# Staphylococcus aureus HotDog ACOT-type domain-containing protein (SAOUHSC_02091)

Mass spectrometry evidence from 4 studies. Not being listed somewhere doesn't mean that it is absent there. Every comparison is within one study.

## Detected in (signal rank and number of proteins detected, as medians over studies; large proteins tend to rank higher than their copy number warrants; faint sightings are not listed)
cultured cells	no. 870 of 1400 (3 studies, 560 to 990)

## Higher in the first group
Staphylococcus aureus USA300 JE2 strains grown in Mueller-Hinton broth; monensin-resistant mutant 3 vs susceptible parent strain: 1.5-fold (n=2)
Staphylococcus aureus NCTC 8325 cultures in stationary growth phase; 3.13 µM I16 vs DMSO, stationary phase: 1.8-fold (n=3)